Mybpc2 (Myosin-binding protein C, fast-type), Mus musculus

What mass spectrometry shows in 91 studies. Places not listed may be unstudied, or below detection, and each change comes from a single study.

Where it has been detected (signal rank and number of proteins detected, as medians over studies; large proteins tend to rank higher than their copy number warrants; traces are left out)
  extensor digitorum longus muscle	rank 6 of 3400 (2 studies, 6 to 7)
  muscle	rank 9 of 3500 (3 studies, 8 to 12)
  triceps brachii muscle	rank 14 of 2000 (1 study)
  gastrocnemius muscle	rank 18 of 2700 (7 studies, 12 to 43)
  quadriceps muscle	rank 26 of 3100 (3 studies, 7 to 190)
  diaphragm	rank 39 of 6100 (1 study)
  skeletal muscle	rank 28 of 3000 (18 studies, middle half 17 to 120)
  tibialis anterior muscle	rank 38 of 1900 (4 studies, 18 to 52)
  rectus femoris muscle	rank 85 of 2700 (1 study)
  soleus muscle	rank 160 of 2700 (9 studies, middle half 100 to 340)
  tendon	rank 230 of 3600 (1 study)
  skeletal muscle fibers	rank 160 of 1500 (3 studies, 91 to 350)
  bone marrow	rank 470 of 5700 (2 studies, 310 to 630)
  muscle-tendon junction	rank 380 of 3400 (1 study)
  mammary xenograft tumor (Homo sapiens with Mus musculus)	rank 750 of 8100 (1 study)
  calvaria	rank 560 of 4600 (1 study)
  neuroblastoma tumor	rank 1100 of 8200 (2 studies, 620 to 1500)
  brown adipose tissue	rank 950 of 3800 (12 studies, middle half 510 to 1700)
  pelvis	rank 1600 of 6100 (1 study)
  urine	rank 740 of 1200 (2 studies, 140 to 1300)
  dorsal root ganglion	rank 1900 of 7500 (2 studies, 110 to 3700)
  back skin	rank 1300 of 3600 (1 study)
  lineage-negative bone marrow cells	rank 1600 of 4000 (1 study)
  peripheral nerve	rank 1400 of 2900 (1 study)
  subcutaneous white adipose tissue	rank 2000 of 6100 (3 studies, 1500 to 2900)
  sciatic nerve	rank 2100 of 6400 (5 studies, 270 to 4100)
  forearm bone	rank 2200 of 6400 (1 study)
  intestine	rank 2000 of 4500 (1 study)
  femur	rank 2600 of 6200 (1 study)
  adipose tissue	rank 2900 of 6500 (1 study)
  heart left ventricle	rank 2600 of 5100 (1 study)
  NIH-3T3 cells	rank 3200 of 5700 (1 study)
  peritoneal exudate cells	rank 3100 of 4700 (1 study)
  visceral adipose tissue	rank 4100 of 6300 (2 studies, 2400 to 5800)

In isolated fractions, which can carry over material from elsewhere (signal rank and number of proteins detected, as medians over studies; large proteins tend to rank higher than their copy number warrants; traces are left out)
  skeletal muscle, insoluble fraction	rank 10 of 1800 (1 study)
  gastrocnemius muscle, soluble fraction	rank 17 of 4300 (1 study)
  skeletal muscle, myofibrillar fraction	rank 10 of 1100 (1 study)
  triceps brachii muscle, myofibrillar fraction	rank 9 of 460 (1 study)
  skeletal muscle, integral membranes	rank 27 of 1100 (1 study)
  skeletal muscle, soluble fraction	rank 57 of 3100 (1 study)
  skeletal muscle, cytosol	rank 42 of 1500 (1 study)
  blood plasma, extracellular vesicles	rank 260 of 1500 (1 study)
  brown adipose tissue, mitochondria	rank 800 of 4300 (1 study)

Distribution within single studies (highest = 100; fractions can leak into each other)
  skeletal muscle 100, heart 11, liver 11, lung 11, down to cerebellum 9
  skeletal muscle 100, bone marrow 1, heart 1, subcutaneous white adipose tissue 1, down to gonadal adipose tissue 1
  sciatic nerve 100, paw skin 58, dorsal spinal cord 3, dorsal root ganglion 2

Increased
  Rbm20 P635L knock-in vs wild type [NP-40 soluble fraction of left ventricles of 14-17 week old mice]: 2.5-fold (n=6)
  Rbm20 R636Q knock-in vs wild type [NP-40 soluble fraction of left ventricles of 14-17 week old mice]: 2.3-fold (n=6)
  Rbm20 knockout vs wild type [NP-40 soluble fraction of left ventricles of 14-17 week old mice]: 1.9-fold (n=4)

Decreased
  RDEB vs wild type, 10 weeks old [forepaws of mice]: 11-fold (n=3)
  COX10 knockout vs wild type [gastrocnemius muscle of adult male mice]: 3.3-fold (n=3)
  homozygous R349P desmin knock-in vs wild type, type I fibers [laser-microdissected type I fibers of soleus and tibialis anterior muscle from mice]: 6.2-fold (n=3)
  homozygous R349P desmin knock-in vs wild type, type IIa fibers [laser-microdissected type IIa fibers of soleus and tibialis anterior muscle from mice]: 8.5-fold (n=3)
  imiquimod with vehicle gel vs vehicle gel only [back skin of adult mice]: 2.1-fold (n=6)
  hypergravity (3 g) vs normal gravity (1 g) [soleus muscle of adult male C57BL/6J mice]: 1.6-fold (n=5)

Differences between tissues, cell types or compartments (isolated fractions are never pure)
  heart vs skeletal muscle [Mus musculus]: 8.1-fold lower (n=4)
  type IIb vs type I fibers [myosin-heavy-chain-immunolabeled, laser-microdissected skeletal muscle fibers from soleus and tibialis anterior of wild-type mice]: 9.6-fold higher (n=15)
  type IIx vs type I fibers [myosin-heavy-chain-immunolabeled, laser-microdissected skeletal muscle fibers from soleus and tibialis anterior of wild-type mice]: 3.3-fold higher (n=13)
  type IIx vs type IIb fibers [myosin-heavy-chain-immunolabeled, laser-microdissected skeletal muscle fibers from soleus and tibialis anterior of wild-type mice]: 2.7-fold lower (n=13)

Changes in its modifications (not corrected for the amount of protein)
  K223 ubiquitylation (GlyGly on lysine) (Q5XKE0): MuRF1 overexpression vs empty vector control [tibialis anterior muscle of adult C57BL/6 mice electroporated with plasmid]: 1.6-fold lower (n=4)